# Homo sapiens cDNA, FLJ95596, highly similar to Homo sapiens activity-dependent neuroprotector (ADNP), mRNA (B2RBM8)

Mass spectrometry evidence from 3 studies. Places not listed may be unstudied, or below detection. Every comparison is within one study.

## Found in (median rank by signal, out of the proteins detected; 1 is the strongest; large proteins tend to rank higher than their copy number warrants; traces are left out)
T2 cells; #700 of 4700 (1 study)

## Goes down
human gingival fibroblasts cultured in vitro; HSV-1 infection 36 h vs 0 h: 1.5x (n=3)

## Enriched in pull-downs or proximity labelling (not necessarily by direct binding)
chromatin immunoprecipitates from doxycycline-induced human H9-TCF7L1 embryonic stem cells; anti-FLAG (FLAG-TCF7L1) pull-down vs IgG control: 7.9x (n=3)